Hydroxyoctanoic acid

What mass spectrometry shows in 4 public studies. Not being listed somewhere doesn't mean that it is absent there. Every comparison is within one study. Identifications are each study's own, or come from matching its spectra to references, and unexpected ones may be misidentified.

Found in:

- cultured cells (Escherichia coli); 1 study
- clear cell renal cell carcinoma (Homo sapiens); 1 study
- kidney (Homo sapiens); 1 study
- extensor digitorum longus muscle (Mus musculus); 1 study
- cultured cells (Trypanosoma brucei brucei); 1 study